Sus scrofa NP_001093658.1 (calpain-2 catalytic subunit)

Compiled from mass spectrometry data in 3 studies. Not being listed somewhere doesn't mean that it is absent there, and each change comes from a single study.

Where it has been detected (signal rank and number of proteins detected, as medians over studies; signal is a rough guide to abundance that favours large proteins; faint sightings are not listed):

- muscle satellite cells | rank 200 of 2700 (1 study)
- skeletal muscle (thigh) | rank 540 of 1700 (1 study)
- skeletal muscle (upper arm) | rank 520 of 1600 (1 study)
- skeletal muscle | rank 580 of 1800 (2 studies, 530 to 640)
- triceps brachii muscle | rank 440 of 950 (1 study)
- biceps femoris muscle | rank 470 of 910 (1 study)
- heart | rank 700 of 1300 (2 studies, 630 to 770)